## peptidylprolyl isomerase (fkbp2.L) in Xenopus laevis [Q7ZYC8]

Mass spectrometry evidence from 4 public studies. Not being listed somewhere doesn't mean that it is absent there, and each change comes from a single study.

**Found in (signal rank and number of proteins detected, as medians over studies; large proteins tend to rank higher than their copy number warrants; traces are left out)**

- oocytes [no. 220 of 5100 (1 study)]
- animal cap blastomeres [no. 280 of 740 (1 study)]
- D11 blastomere [no. 290 of 430 (1 study)]

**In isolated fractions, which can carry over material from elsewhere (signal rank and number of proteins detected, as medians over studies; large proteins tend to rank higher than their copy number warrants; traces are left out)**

- egg extract, sucrose gradient fraction [no. 48 of 2000 (1 study)]